RIOX1 Ribosomal oxygenase 1, Gallus gallus

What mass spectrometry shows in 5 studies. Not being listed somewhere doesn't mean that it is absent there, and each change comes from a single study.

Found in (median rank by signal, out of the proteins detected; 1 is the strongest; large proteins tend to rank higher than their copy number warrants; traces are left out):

* bursa of Fabricius (Gallus gallus with Reticuloendotheliosis virus) [rank 1500 of 5600 (1 study)]
* DT40 cells [rank 1500 of 5100 (2 studies)]
* DF-1 cells (Gallus gallus with Infectious bursal disease virus) [rank 2000 of 2900 (1 study)]
* midbrain [rank 3300 of 5800 (1 study)]

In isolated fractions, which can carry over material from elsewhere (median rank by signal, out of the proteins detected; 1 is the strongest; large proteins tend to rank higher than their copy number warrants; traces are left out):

* DT40 cells, chromatin [rank 1100 of 4200 (1 study)]